PC O-16:1_18:1

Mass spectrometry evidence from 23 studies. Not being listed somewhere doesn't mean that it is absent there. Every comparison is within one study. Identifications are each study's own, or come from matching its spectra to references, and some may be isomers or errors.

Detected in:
• MIA PaCa-2 cells (Homo sapiens): 3 studies
• left ventricle (Homo sapiens): 2 studies
• PANC-1 cells (Homo sapiens): 2 studies
• brain (Mus musculus): 2 studies
• right ventricle (Ovis aries): 2 studies
• 17CM98 cells (Canis lupus familiaris): 1 study
• Abram cells (Canis lupus familiaris): 1 study
• Angus cells (Canis lupus familiaris): 1 study
• Bliley cells (Canis lupus familiaris): 1 study
• C2 cells (Canis lupus familiaris): 1 study
• CML10C2 cells (Canis lupus familiaris): 1 study
• CML6M cells (Canis lupus familiaris): 1 study
• CMT12 cells (Canis lupus familiaris): 1 study
• CMT27 cells (Canis lupus familiaris): 1 study
• CTAC cells (Canis lupus familiaris): 1 study
• Cindy-HSA cells (Canis lupus familiaris): 1 study
• D17 cells (Canis lupus familiaris): 1 study
• DH82 cells (Canis lupus familiaris): 1 study
• Den-HSA cells (Canis lupus familiaris): 1 study
• Gracie cells (Canis lupus familiaris): 1 study
• HMPOS cells (Canis lupus familiaris): 1 study
• Jones cells (Canis lupus familiaris): 1 study
• Kinsey cells (Canis lupus familiaris): 1 study
• McKinley cells (Canis lupus familiaris): 1 study
• Moresco cells (Canis lupus familiaris): 1 study
• Nike cells (Canis lupus familiaris): 1 study
• OS24 cells (Canis lupus familiaris): 1 study
• OSA8 cells (Canis lupus familiaris): 1 study
• PARKS cells (Canis lupus familiaris): 1 study
• SB cells (Canis lupus familiaris): 1 study
• STSA-1 cells (Canis lupus familiaris): 1 study
• Tyler1 cells (Canis lupus familiaris): 1 study
• Tyler2 cells (Canis lupus familiaris): 1 study
• Yamane cells (Canis lupus familiaris): 1 study
• skeletal muscle (Danio rerio): 1 study
• HEK293 cells (Homo sapiens): 1 study
• tongue (Homo sapiens): 1 study
• A549 cells (Homo sapiens): 1 study
• A549 cells (Homo sapiens with Rickettsia parkeri): 1 study
• HCT116 spheroids (Homo sapiens): 1 study
• HT-29 spheroids (Homo sapiens): 1 study
• blood plasma (Homo sapiens): 1 study
• RCC4 cells (Homo sapiens): 1 study
• dorsolateral prefrontal cortex (Homo sapiens): 1 study
• ear skin (Mus musculus): 1 study
• eye (Mus musculus): 1 study
• kidney (Mus musculus): 1 study
• small intestine (Mus musculus): 1 study
• testis (Mus musculus): 1 study
• lung airways (Mus musculus): 1 study
• heart (Mus musculus): 1 study
• bone marrow-derived macrophages (Mus musculus): 1 study
• liver (Mus musculus): 1 study
• cultured cells (Mycoplasma mycoides): 1 study
• optic tectum (Xenopus laevis): 1 study

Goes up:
• adipose tissue of wild-caught male Mozambique tilapia from Loskop Dam | pansteatitis vs healthy, in males | 9.8× (n=9)
• human HCT 116 colorectal cancer spheroids | cerulenin (IC50, 48 h) vs control | 1.6× (n=5)

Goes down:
• microdissected lung airways of adult female BALB/c mice | house dust mite sensitization vs saline, filtered air | 1.8× (n=8)
• microdissected lung airways of adult male BALB/c mice | house dust mite sensitization vs saline, filtered air | 1.6× (n=8)
• human MiaPaCa2 pancreatic cancer cells | gemcitabine-resistant vs control | 1.5× (n=3)